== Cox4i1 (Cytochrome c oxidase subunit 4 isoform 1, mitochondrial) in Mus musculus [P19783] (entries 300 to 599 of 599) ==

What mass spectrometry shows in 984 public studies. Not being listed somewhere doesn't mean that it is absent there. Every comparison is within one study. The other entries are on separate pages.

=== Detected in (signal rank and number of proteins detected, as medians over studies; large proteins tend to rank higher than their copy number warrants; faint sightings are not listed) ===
• muscle satellite cells — rank 550 of 2700 (1 study)
• cultured hippocampal neurons — rank 710 of 4400 (1 study)
• skin fibroblasts — rank 780 of 5400 (1 study)
• lymph node fibroblastic reticular cells — rank 560 of 2800 (1 study)
• dorsal root ganglion macrophages — rank 470 of 1900 (1 study)
• intestinal dendritic cells — rank 260 of 580 (1 study)
• alveolar type 2 cells — rank 670 of 3700 (1 study)
• LSK hematopoietic stem and progenitor cells — rank 430 of 1500 (1 study)
• tail tendon — rank 550 of 2300 (1 study)
• intestinal juice — rank 220 of 360 (1 study)
• blood basophils — rank 700 of 3700 (1 study)
• spleen T cells — rank 670 of 3300 (1 study)
• carotid artery — rank 200 of 300 (1 study)
• reprogrammed hepatocytes — rank 730 of 3800 (1 study)
• neural stem cells — rank 700 of 3600 (4 studies, 230 to 790)
• synovial fluid cells — rank 680 of 3100 (1 study)
• lens — rank 670 of 3100 (2 studies, 560 to 780)
• peritoneal mast cells — rank 840 of 4700 (1 study)
• B16 cells — rank 940 of 5600 (1 study)
• forepaw — rank 750 of 3500 (1 study)
• kidney medullary cells — rank 830 of 4200 (1 study)
• lymph node T cells — rank 1100 of 7000 (1 study)
• cortical projection neurons — rank 500 of 1400 (1 study)
• lung endothelial cells — rank 400 of 900 (1 study)
• activated T cells — rank 640 of 2300 (1 study)
• lung neutrophils — rank 850 of 4000 (2 studies, 840 to 860)
• Th17 cells — rank 920 of 4600 (2 studies, 320 to 1500)
• RAW264.7 cells (Mus musculus with Streptococcus suis) — rank 730 of 2800 (1 study)
• LLC cells — rank 1000 of 5500 (1 study)
• blood myeloid cells — rank 1100 of 6000 (1 study)
• lens fiber cells — rank 700 of 2300 (1 study)
• cortical neurons (Mus musculus with West Nile virus) — rank 1100 of 4800 (1 study)
• induced regulatory T cells — rank 950 of 3800 (1 study)
• saliva — rank 840 of 2700 (1 study)
• podocytes — rank 1200 of 5500 (2 studies, 440 to 1900)
• cecal contents (microbial community with Mus musculus) — rank 690 of 1800 (1 study)
• TtT/GF cells — rank 730 of 2000 (1 study)
• lineage-negative bone marrow cells — rank 1100 of 4000 (1 study)
• small mesenteric artery — rank 580 of 1100 (1 study)
• hepatocellular carcinoma tumor — rank 590 of 1100 (1 study)
• MPC3 cells — rank 910 of 2500 (1 study)
• bone marrow stromal cells — rank 520 of 800 (1 study)
• activated splenocytes — rank 1300 of 5000 (1 study)
• MH22a cells — rank 1500 of 6300 (1 study)
• lung fibroblasts — rank 1600 of 7100 (1 study)
• iKras PDAC cells — rank 1400 of 5100 (1 study)
• lung tumor-derived cells — rank 880 of 1800 (1 study)
• middle cerebral artery — rank 700 of 1100 (1 study)
• urine — rank 1000 of 2000 (1 study)
• neocortex — rank 1700 of 5100 (1 study)
• reticulocytes — rank 1100 of 2000 (1 study)
• liver endothelial cells — rank 1700 of 4100 (1 study)
• Th2 cells — rank 2300 of 7200 (2 studies, 1200 to 3300)
• midbrain — rank 1900 of 5100 (1 study)
• B16-F10 cells — rank 2300 of 7400 (1 study)
• embryo head — rank 2400 of 7400 (1 study)
• ML-1 cells — rank 2600 of 7000 (1 study)
• peripheral nerve — rank 1800 of 2900 (1 study)
• E0771 cells — rank 2800 of 6000 (1 study)
• KP-1 cells — rank 2200 of 3600 (1 study)
• KPK cells — rank 2300 of 3700 (1 study)
• mammary xenograft tumor (Homo sapiens with Mus musculus) — rank 3600 of 8100 (1 study)

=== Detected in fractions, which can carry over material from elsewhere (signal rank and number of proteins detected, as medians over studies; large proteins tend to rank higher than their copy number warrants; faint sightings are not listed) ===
• striatum, synaptic membranes — rank 6 of 2700 (2 studies, 4 to 9)
• testis, extracellular vesicles — rank 5 of 500 (1 study)
• prefrontal cortex, synaptic membranes — rank 17 of 3100 (1 study)
• GT1-7 cells, light organelle pellet — rank 29 of 3500 (1 study)
• heart, amyloid fibrils — rank 9 of 310 (1 study)
• cerebellum, synaptic membranes — rank 29 of 3000 (1 study)
• brown adipocytes, mitochondria — rank 32 of 3200 (1 study)
• kidney tubular epithelial cells, mitochondria — rank 22 of 1400 (1 study)
• hippocampus, synaptic membranes — rank 33 of 2900 (1 study)
• heart, membranes — rank 40 of 3800 (2 studies, 5 to 74)
• heart, mitochondria — rank 21 of 890 (16 studies, middle half 14 to 34)
• hippocampus, P2 membrane fraction — rank 41 of 2900 (1 study)
• bone marrow, membranes — rank 81 of 8500 (1 study)
• brain, mitochondria — rank 44 of 2400 (3 studies, 35 to 55)
• GT1-7 cells, mitochondria — rank 55 of 3400 (1 study)
• inferior colliculus, synaptosome-enriched P2 fraction — rank 66 of 4700 (1 study)
• heart, integral membranes — rank 32 of 1100 (1 study)
• synaptosomes — rank 48 of 2300 (2 studies, 46 to 51)
• small intestinal epithelial cells, membranes — rank 82 of 6400 (1 study)
• skeletal muscle, soluble fraction — rank 58 of 3100 (1 study)
• striatum, synaptic mitochondria — rank 37 of 1000 (1 study)
• kidney, extracted fraction — rank 56 of 2300 (1 study)
• hippocampus, synaptosomes — rank 76 of 3900 (6 studies, 35 to 270)
• hippocampus, autophagic vesicles — rank 54 of 1800 (1 study)
• liver, membranes — rank 75 of 3500 (1 study)
• splenic dendritic cells, intracellular compartment — rank 50 of 1500 (1 study)
• brown adipose tissue, mitochondria — rank 50 of 1100 (7 studies, 23 to 90)
• mesothelial cells, membranes — rank 120 of 6000 (1 study)
• intestinal organoids, mitochondria — rank 85 of 2700 (1 study)
• skeletal muscle, mitochondria — rank 43 of 680 (2 studies, 36 to 50)
• cerebral cortex, synaptosomes — rank 130 of 6400 (2 studies, 110 to 160)
• embryonic stem cells, nucleus — rank 140 of 6700 (1 study)
• liver, mitochondria — rank 74 of 1600 (9 studies, middle half 68 to 85)
• striatum, synaptosomes — rank 120 of 4300 (2 studies, 72 to 170)
• kidney, mitochondria — rank 64 of 1100 (2 studies, 52 to 75)
• skeletal muscle, myofibrillar fraction — rank 65 of 1100 (1 study)
• C2C12 cells, nucleus — rank 150 of 5800 (1 study)
• brain, synaptoneurosomes — rank 130 of 4300 (1 study)
• hippocampus, plaque penumbra 2 — rank 45 of 440 (1 study)
• neocortex, polysomes — rank 97 of 2000 (1 study)
• hippocampus, plaque penumbra 1 — rank 44 of 360 (1 study)
• hepatic stellate cells, membranes — rank 150 of 3900 (1 study)
• striatum synaptosomes, synaptosomes — rank 120 of 2500 (1 study)
• retina, membranes — rank 120 of 2600 (2 studies, 44 to 200)
• brain and spinal cord, myelin — rank 160 of 4400 (1 study)
• kidney, integral membranes — rank 100 of 1700 (1 study)
• liver, cytoplasm — rank 200 of 6600 (1 study)
• skeletal muscle, integral membranes — rank 83 of 1100 (1 study)
• brain microvessels, microvascular fragments — rank 240 of 9100 (1 study)
• cerebellar neurons, axons — rank 85 of 1100 (1 study)
• retina photoreceptor segments, photoreceptor segments — rank 150 of 3000 (1 study)
• cerebral cortex, synaptoneurosomes — rank 200 of 5500 (2 studies, 40 to 350)
• spinal cord, insoluble fraction — rank 180 of 3800 (1 study)
• brain, mitochondrial-derived vesicles — rank 52 of 330 (1 study)
• splenic dendritic cells, plasma membrane — rank 110 of 1400 (1 study)
• sciatic nerve, myelin — rank 93 of 1000 (1 study)
• gastrocnemius muscle, soluble fraction — rank 200 of 4300 (1 study)
• brain, myelin — rank 74 of 600 (4 studies, 50 to 79)
• spleen, integral membranes — rank 160 of 2200 (1 study)
• frontal cortex, synaptosomes — rank 180 of 3000 (1 study)
• cerebral cortex, synaptic membranes — rank 120 of 1100 (1 study)
• cortical neuron soma, soma — rank 270 of 5800 (1 study)
• heart, decellularized extracellular matrix — rank 180 of 2600 (1 study)
• skeletal muscle, insoluble fraction — rank 170 of 1800 (1 study)
• hippocampus, senile plaques — rank 67 of 250 (1 study)
• forebrain, integral membranes — rank 190 of 1900 (1 study)
• lung, integral membranes — rank 200 of 2200 (1 study)
• cortical neurons, axons — rank 150 of 1100 (1 study)
• B16-F10 cells, protein aggregates — rank 160 of 1400 (1 study)
• RAW264.7 cells, phagosomes — rank 240 of 2800 (1 study)
• adipocytes, extracellular vesicles — rank 200 of 1800 (1 study)
• urinary bladder, integral membranes — rank 210 of 1800 (1 study)
• kidney, nuclear extract — rank 420 of 7200 (1 study)
• brain, synaptic vesicles — rank 280 of 3100 (1 study)
• intestine, integral membranes — rank 220 of 1900 (1 study)
• stem cells, chromatin — rank 340 of 4300 (1 study)
• embryonic fibroblasts, membranes — rank 340 of 3700 (1 study)
• primary hepatocytes, culture medium — rank 300 of 2900 (1 study)
• neocortex, 80S ribosomes — rank 260 of 2200 (1 study)
• cortical neuron neurites, neurites — rank 380 of 4500 (1 study)
• lung, insoluble fraction — rank 270 of 2000 (1 study)
• cerebral cortex, synaptic fraction — rank 250 of 1700 (1 study)
• Neuro-2a cells, soluble fraction — rank 220 of 1300 (1 study)
• brain, extracellular vesicles — rank 260 of 1700 (4 studies, 56 to 720)
• primary hepatocytes, insoluble fraction — rank 310 of 2200 (1 study)
• lung, soluble fraction — rank 300 of 1900 (1 study)
• cerebral cortex, cytosol — rank 620 of 8200 (1 study)
• gonadal white adipocytes, culture medium — rank 580 of 6900 (1 study)
• brain, membranes — rank 440 of 3900 (3 studies, 63 to 680)
• striatum, crude synaptosomes — rank 200 of 830 (1 study)
• bone marrow-derived macrophages, phagosomes — rank 330 of 2100 (1 study)
• striatum, extracellular vesicles — rank 210 of 790 (1 study)
• brain, synaptosomes — rank 330 of 1800 (1 study)
• liver, nuclear extract — rank 630 of 6500 (1 study)
• induced regulatory T cells, cell surface — rank 420 of 2400 (1 study)
• tail tendon, soluble fraction — rank 440 of 2600 (1 study)
• E0771 LM2 cells, plasma membrane — rank 540 of 3300 (1 study)
• hippocampus, FACS-sorted mossy fiber synaptosomes — rank 490 of 2400 (1 study)
• lung, extracellular vesicles — rank 520 of 2600 (1 study)
• small intestinal epithelial cells, cytosol — rank 730 of 4900 (1 study)
• embryonic stem cells, nuclear extract — rank 690 of 3800 (1 study)
• iKras PDAC cells, OOPS organic phase — rank 630 of 2600 (1 study)
• brain, pericentric heterochromatin — rank 660 of 2800 (1 study)
• pancreas, soluble fraction — rank 800 of 4000 (1 study)
• brain, nucleus — rank 730 of 3100 (1 study)
• lung, nuclear extract — rank 1200 of 7400 (1 study)
• primary myoblasts, cytoplasm — rank 900 of 3800 (1 study)
• embryonic stem cells, cytosol — rank 850 of 3300 (1 study)
• heart left ventricle, soluble fraction — rank 1300 of 5500 (1 study)
• C2C12 cells, cytoplasm — rank 1900 of 6900 (1 study)

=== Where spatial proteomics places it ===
• mitochondrion — cortical neurons, kidney, liver, tibialis anterior muscle, E14TG2a cells, RAW264.7 cells

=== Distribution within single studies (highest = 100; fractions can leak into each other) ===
• heart mitochondria 100, kidney mitochondria 33, brown adipose tissue mitochondria 31, liver mitochondria 30
• right ventricle 100, left ventricle 45, left atrium 44, right atrium 39
• heart 100, kidney 47, cerebellum 46, skeletal muscle 44, down to lung 28
• kidney 100, lung 34, spleen 8, thymus 7
• skeletal muscle 100, muscle-tendon junction 88, tendon 34
• BV-2 cells 100, cultured microglia 95, microglia 50
• kidney 100, brain 64, liver 48
• heart 100, skeletal muscle 30, brain 28, stomach 26, down to spleen 6
• dorsal spinal cord 100, dorsal root ganglion 35, sciatic nerve 29, paw skin 14
• retina 100, cone photoreceptors 98, rod photoreceptors 34
• fractions of 4T1 cells: motile vesicles 100, blebbisomes 85, 2800 g pellet 68, large extracellular vesicles 16, down to small extracellular vesicles 1

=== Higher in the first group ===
• aorta segments of adult male Ldlr-/- mice; angiotensin II infusion vs saline: 1.7-fold (n=48)
• brain of C57BL/6J mice; 4 weeks vs 1 week of age: 2.5-fold (n=9)
• brown adipose tissue of mice; 12 weeks high-fat diet vs chow diet, in wild type: 1.8-fold (n=4)
• cultured mouse cells with mutant ZNG1 vs cultured mouse cells with wild-type ZNG1; ZNG1 mutant vs wild type, both with Beng50: 1.5-fold (n=4)
• mouse embryonic fibroblasts and early iPSC colonies during reprogramming with Yamanaka factors; CYLD-deficient vs wild-type, day 3 of reprogramming: 2-fold (n=3)
• mouse embryonic fibroblasts and early iPSC colonies during reprogramming with Yamanaka factors; CYLD-deficient vs wild-type, day 4 of reprogramming: 1.9-fold (n=3)
• mouse HL-1 cardiomyocyte cells; hypoxia (10% O2) 48 h vs normoxia: 2.2-fold (n=3)
• kidney of C57BL/6J mice; 4 weeks vs 1 week of age: 3.1-fold (n=10)
• whole lenses of postnatal day 1 C57BL/6J mice vs whole lenses of embryonic day 15.5 C57BL/6J mice; postnatal day 1 vs embryonic day 15.5, wild type: 1.4-fold (n=3)
• leukemia stem cell-enriched GFP+Kit+ bone marrow cells from mice transplanted with LSK cells transduced with an oncogene; AML1-ETO-driven vs MLL-AF9-driven leukemia: 1.6-fold (n=4)
• liver of C57BL/6J mice; 4 weeks vs 1 week of age: 1.8-fold (n=10)
• quiescent primary lung fibroblasts from mice, grown to confluence in culture; 450 mOsm/l medium vs 350 mOsm/l control, both at 37 °C: 1.4-fold (n=2)
• quiescent primary lung fibroblasts from mice, grown to confluence in culture; 32 °C vs 37 °C, both in 350 mOsm/l medium: 1.8-fold (n=2)
• cultured primary mouse mast cells; IgE and IL-4 vs untreated: 1.7-fold (n=4)
• cultured primary mouse mast cells; IgE and IL-33 vs untreated: 1.7-fold (n=4)
• cultured primary mouse mast cells; IL-4 and IL-33 vs untreated: 1.7-fold (n=4)
• cultured primary mouse mast cells; IgE, IL-4 and IL-33 vs untreated: 1.8-fold (n=4)
• allograft tumors of mouse melanoma cells grown in C57BL/6 mice; Ndufs4 knockout vs non-targeting control: 1.6-fold (n=4)
• primary hepatocytes isolated from liver of adult male C57BL/6NTac mice and 2D-cultured vs liver of adult male C57BL/6NTac mice; 24 h 2D culture of primary hepatocytes vs whole liver: 4.7-fold (n=8)
• subcutaneous white adipose tissue of male C57BL/6J mice; cold (5 °C) vs thermoneutral (30 °C), 3 weeks: 4.2-fold (n=5)
• triceps muscle of mice; exercise training vs sedentary: 1.6-fold (n=5)
• white adipose tissue of mice; 5% protein vs 20% protein diet, both high-carbohydrate, wild type: 2.4-fold (n=4)

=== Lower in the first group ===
• adipocyte-derived extracellular vesicles from epididymal white adipose tissue of male C57BL/6J mice, isolated by ultracentrifugation; obese vs lean mice, ultracentrifugation-isolated AdEVs: 1.7-fold (n=4)
• splenic CD23+ B cells from mice, purified and stimulated in vitro; TLR9 ligand added vs none, in wild-type B cells stimulated with anti-IgM and anti-CD40: 1.4-fold (n=4)
• blastocysts from C57BL/6J female x PWK/PhJ male mice, cultured in vitro from 8-cell embryos vs full-grown oocytes of C57BL/6J female mice; blastocyst vs full-grown oocyte: 1.7-fold (n=2)
• brown adipose tissue of adult mice; germline Ucp1 knockout vs wild type: 1.8-fold (n=8)
• naive CD4 T cells sorted from lymph nodes of mice; Cct8 knockout vs wild type, resting: 1.7-fold (n=3)
• primary CD4+ T cells from mice transduced with a Foxk1 vector vs primary CD4+ T cells from mice transduced with an empty vector; FOXK1 overexpression vs empty vector, both activated with CD3/CD28 for 48 h: 1.8-fold (n=4)
• CD8+ T cells from wild-type mice; CD3/CD28 stimulation for 48 h vs not stimulated, Foxk1 knockout: 1.8-fold (n=4)
• decellularized extracellular matrix of colon from mice; DSS colitis day 10 vs healthy: 2.6-fold (n=5)
• EpCAM+ colonic epithelial cells sorted from distal colon of C57BL/6 mice; wild-type C. rodentium-attached cells (6 dpi) vs uninfected: 1.5-fold (n=3)
• EpCAM+ colonic epithelial cells sorted from distal colon of C57BL/6 mice; CRM12 C. rodentium-attached cells (6 dpi) vs uninfected: 1.4-fold (n=3)
• in vitro activated cytotoxic T lymphocytes from mouse, maintained in IL-2; Usp30 knockout vs wild type, IL-2 maintained: 6.3-fold (n=4)
• in vitro activated cytotoxic T lymphocytes from mouse, maintained in IL-2; Usp30 knockout vs wild type, both restimulated with anti-CD3 for 4.5 h: 5.3-fold (n=4)
• in vitro activated cytotoxic T lymphocytes from mouse, maintained in IL-2; Usp30 knockout vs wild type, both restimulated with anti-CD3 for 4.5 h plus cycloheximide: 6.7-fold (n=4)
• mouse embryonic fibroblasts and early iPSC colonies during reprogramming with Yamanaka factors; day 3 vs day 0 of reprogramming, wild-type: 1.5-fold (n=3)
• epididymal visceral white adipose tissue of mice; 8 weeks high-fat diet vs 8 weeks regular chow: 3.1-fold (n=5)
• forepaws of mice; RDEB vs wild type, 10 weeks old: 1.8-fold (n=3)
• gastrocnemius muscle of adult male mice; COX10 knockout vs wild type: 5.4-fold (n=3)
• ultrapure mitochondria isolated from hearts of 11-week-old mice; Ssbp1 knockout vs control: 1.9-fold (n=5)
• ultrapure mitochondria isolated from hearts of 17-week-old mice; Ssbp1 knockout vs control: 3.2-fold (n=5)
• heart tissue of mice; heterozygous Chchd10 mutant knock-in vs wild type: 2.8-fold (n=4)
• heart of young mice; cardiac-specific Cox10 knockout vs wild type: 5.9-fold (n=5)
• Percoll-purified mitochondria from hearts of mice; Polrmt knockout vs control: 2.5-fold (n=9)
• Percoll-purified mitochondria from hearts of mice; Tfam knockout vs control: 3.1-fold (n=2)
• Percoll-purified mitochondria from hearts of mice; Mterf4 knockout vs control: 4.9-fold (n=4)
• Percoll-purified mitochondria from hearts of mice; Lrpprc knockout vs control: 5.9-fold (n=3); this study has 2 more such comparisons
• hearts of mice; AAV wild-type Rbm20 vs PBS, in wild-type mice: 1.3-fold (n=4)
• NP-40 soluble fraction of left ventricles of 14-17 week old mice; Rbm20 P635L knock-in vs wild type: 1.3-fold (n=6)
• NP-40 soluble fraction of left ventricles of 14-17 week old mice; Rbm20 R636Q knock-in vs wild type: 1.5-fold (n=6)
• immortalized bone-marrow-derived macrophages from mice; Pam3CSK4 (100 ng/mL, 6 h) vs untreated: 1.9-fold (n=3)
• immortalized bone-marrow-derived macrophages from mice; Pam3CSK4 priming then transfected Kdo2-lipid A vs untreated: 1.8-fold (n=3)
• immortalized bone-marrow-derived macrophages from mice; Pam3CSK4 priming then transfected lipid IVa vs untreated: 2.6-fold (n=3)
• intestinal crypts from adult Apc wild-type mice; Stard7 intestinal epithelial knockout vs Stard7 floxed control, in Apc wild-type mice: 1.6-fold (n=5)
• intestinal epithelial cells isolated from the colon of mice; wild-type Citrobacter rodentium infection vs uninfected: 1.4-fold (n=2)
• kidney of adult mice; unilateral ureteral obstruction vs sham operation: 3.8-fold (n=5)
• mitochondria isolated from liver of adult C3H/HeJ mice; DEN-induced tumor vs nontumor tissue of DEN-treated mice: 1.7-fold (n=9)
• liver of LAP-tTA/tetO-MYC mice; MYC-driven hepatocellular carcinoma (MYC on) vs normal liver (MYC off): 3.5-fold (n=9)
• liver tissue of adult male C57BL/6N mice on a chow diet; IMT vs vehicle, both on a chow diet: 3.2-fold (n=3)
• liver tissue of adult male C57BL/6N mice on a high-fat diet; IMT vs vehicle, both on a high-fat diet: 3.2-fold (n=3)
• ultrapure mitochondria isolated from liver of adult male C57BL/6N mice on a chow diet; IMT vs vehicle, both on a chow diet: 3-fold (n=3)
• ultrapure mitochondria isolated from liver of adult male C57BL/6N mice on a high-fat diet; IMT vs vehicle, both on a high-fat diet: 3.5-fold (n=3)
• liver of adult male C57BL/6J mice; high-fat diet alternating with ketogenic diet vs high-fat diet alone: 1.8-fold (n=2)
• cytoplasmic fraction of livers from 3-month-old C57BL/6 mice; hepatocyte-specific Atg7 knockout vs control: 1.5-fold
• mouse macrophages in culture; Neisseria OMVs (50 µg/mL, 24 h) vs PBS: 1.5-fold (n=3)
• mouse EO771.ML1 mammary tumour cells; tetrathiomolybdate (48 h) vs untreated: 1.4-fold
• mouse NIH-3T3 fibroblasts; valinomycin vs vehicle: 3.7-fold (n=3)
• YFP-high sorted Purkinje neurons of mice; Mfn2 knockout vs control, at 8 weeks: 1.6-fold (n=3)
• right ventricle of mice; Pkp2 conditional knockout vs control: 1.9-fold (n=5)
• skeletal muscle of C57BL/6N mice; CAG-TFAM overexpression vs control: 3.5-fold (n=4)
• sperm from the cauda epididymis of 8-week-old male mice; Tmem232 knockout vs wild type: 1.6-fold (n=3)

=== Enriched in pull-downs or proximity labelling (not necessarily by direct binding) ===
• streptavidin pull-downs of V5-FZD4-BioID from mouse bEnd.3 brain endothelial cells vs streptavidin pull-downs of GFP-BioID from mouse bEnd.3 brain endothelial cells; FZD4-BioID pull-down vs GFP-BioID pull-down: 2.5-fold (n=2)
• streptavidin pull-downs of biotinylated proteins from BV-2 mouse microglia expressing TurboID alone vs streptavidin pull-downs of biotinylated proteins from untransduced BV-2 mouse microglia; TurboID-expressing cells vs untransduced cells, both with biotin and PBS: quantified only in TurboID PBS (n=3)
• APEX2 proximity-labelling streptavidin pull-downs from mouse C2C12 myoblasts; Twinkle-APEX2 vs empty vector: quantified only in Twinkle-APEX2 (n=3)
• APEX2 proximity-labelling streptavidin pull-downs from mouse C2C12 myoblasts; Twinkle-K320E-APEX2 vs empty vector: quantified only in K320E-APEX2 (n=3)
• Strep-Tactin pull-downs from short-term expanded primary CD4+ T cells of mice; CD5-OST pull-down vs wild-type control pull-down, not stimulated: 5.6-fold (n=3)
• Strep-Tactin pull-downs from short-term expanded primary CD4+ T cells of mice; CD5-OST pull-down vs wild-type control pull-down, anti-CD3 and anti-CD4 stimulation for 120 s: 13-fold (n=3)
• Strep-Tactin pull-downs from short-term expanded primary CD4+ T cells of mice; CD5-OST pull-down vs wild-type control pull-down, anti-CD3 and anti-CD4 stimulation for 300 s: 6.9-fold (n=3)
• Strep-Tactin pull-downs from primary CD4+ T cells of mice; CD2-OST pull-down vs untagged wild-type control, non-stimulated: 3.7-fold (n=3)
• biotin-labeled proteins enriched from mouse cerebellum after in vivo photo-proximity labeling with GRID2 nanobody Nb381-DBF and labeling reagent 2; light irradiation (100 mA) vs no light: 3.6-fold (n=2)
• biotin-labeled proteins enriched from mouse cerebellum after in vivo photo-proximity labeling with GRID2 nanobody Nb381-DBF and labeling reagent 2; light irradiation (50 mA) vs 0 mA: 2.7-fold (n=2)
• anti-FLAG pull-downs from mouse embryonic fibroblasts; HDAC1-FLAG pull-down vs control pull-down: 2.7-fold (n=4)
• anti-FLAG pull-downs from Atg7 knockout mouse embryonic fibroblasts; ATG7(1) pull-down vs empty vector pull-down: 3.8-fold (n=3)
• streptavidin pull-downs of mitochondrial proximity-labeled proteins from dissociated kidney cells of healthy C57BL/6 mice; photocatalyst CAT-S labeling vs no-catalyst control: 2.5-fold (n=3)
• pull-downs from nucleolar fractions of livers of wild-type mice vs pull-downs from pooled nucleoplasmic and nucleolar fractions of livers of wild-type mice; BMAL1 pull-down vs IgG, nucleolar fraction at ZT20: 2.6-fold (n=4)
• streptavidin pull-downs from mouse N2a cells stably expressing myc-APEX2-CCNF; APEX2-CCNF biotinylation with biotin-phenol vs without biotin-phenol: quantified only in with biotin-phenol (n=3)
• sciatic nerve axoplasm of mice, pulled down with biotinylated RNA; B2 SINE 5' fragment RNA pull-down vs biotin-only pull-down: 3.7-fold (n=3)
• sciatic nerve axoplasm of mice, pulled down with biotinylated RNA; B2 SINE 3' fragment RNA pull-down vs biotin-only pull-down: 3.2-fold (n=3)

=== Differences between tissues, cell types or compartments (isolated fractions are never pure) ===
• Mus musculus 4T1 cells; big EVs vs small EVs: quantified only in big EVs (n=3)
• extracellular vesicles from mouse 4T1 breast cancer cells; MoVes vs small EVs: 200-fold higher (n=3)
• extracellular vesicles from mouse 4T1 breast cancer cells; MoVes vs large EVs: 5.4-fold higher (n=3)
• Mus musculus; dorsal spinal cord vs dorsal root ganglia: 2.9-fold higher (n=6)
• Mus musculus mitochondria; heart vs brown adipose tissue: 3.5-fold higher (n=5)
• Mus musculus; heart vs skeletal muscle: 2.2-fold higher (n=4)
• Mus musculus; kidney vs brain: 1.5-fold higher (n=2)
• Mus musculus nuclear extract; kidney vs liver, ZT7: 3.8-fold higher (n=3)
• Mus musculus mitochondria; liver vs heart: 3.4-fold lower (n=5)
• Mus musculus; liver vs brain: 1.3-fold lower (n=2)
• Mus musculus; lung vs kidney: 3.3-fold lower (n=3)
• Mus musculus nuclear extract; lung vs liver, ZT10: 3.5-fold lower (n=3)
• mouse neural stem cells; nucleus vs cytosol: 2-fold higher (n=4)
• Mus musculus; pDC vs cDC2: 3-fold higher (n=4)
• Mus musculus; outer nuclear layer vs photoreceptor segments, in control mice: 12-fold lower (n=6)
• heart tissue of mice; right atrium vs right ventricle: 2.6-fold lower (n=3)
• myosin-heavy-chain-immunolabeled, laser-microdissected skeletal muscle fibers from soleus and tibialis anterior of wild-type mice; type IIx vs type IIb fibers: 1.5-fold higher (n=13)
• Mus musculus; epithelial cell-enriched fraction vs whole jejunum tissue: 1.9-fold higher (n=9)
• Mus musculus T-cell blasts; TIS vs parental cell lysate: 2.3-fold lower (n=3)
• Mus musculus T-cell blasts; exosomes vs parental cell lysate: 1.7-fold lower (n=3)
• Mus musculus T-cell blasts; TIS vs parental cell lysate: 2.2-fold lower (n=3)
• Mus musculus T-cell blasts; exosomes vs parental cell lysate: 6.6-fold lower (n=3)
• soleus muscle of mice, dissected into parts; tendon vs central muscle: 2.9-fold lower (n=4)
• soleus muscle of mice, dissected into parts; tendon vs muscle-tendon junction: 2.7-fold lower (n=4)

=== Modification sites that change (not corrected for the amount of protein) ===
• S157 phosphorylation (P19783): mouse NIH3T3 cell clones stably expressing human Erk1; day 3 vs day 1 after plating, Erk1 R84H: 2.1-fold lower (n=3)
• S157 phosphorylation (P19783): mouse NIH3T3 cell clones stably expressing human Erk1; BVD-523 vs no inhibitor, Erk1 R84S, day 3: 3.4-fold lower (n=3)
• S58 phosphorylation (P19783): cortex of 4-6 week-old mice; TrkC D240A;D242A knock-in vs wild type: 1.4-fold lower (n=4)
• S58 phosphorylation (P19783): ULK1/ULK2 double knockout mouse embryonic fibroblasts; human ULK1 re-expression vs vector control, both starved in HBSS: 2.9-fold higher (n=5)